== Pseudomonas putida pcaH (Protocatechuate 3,4-dioxygenase, beta subunit) [Q88E12] ==

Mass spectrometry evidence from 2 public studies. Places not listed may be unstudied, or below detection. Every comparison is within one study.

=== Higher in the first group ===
  fleQ deletion vs parent strain [engineered Pseudomonas putida KT2440 strain 2162 cells]: 1.7x (n=4)
  gacA deletion vs parent strain [engineered Pseudomonas putida KT2440 strain 2162 cells]: 3.1x (n=4)
  24 h vs 8 h in tubes [Pseudomonas putida KT2440 engineered strain 2595]: 2.7x (n=3)
  48 h vs 8 h in tubes [Pseudomonas putida KT2440 engineered strain 2595]: 2.7x (n=3)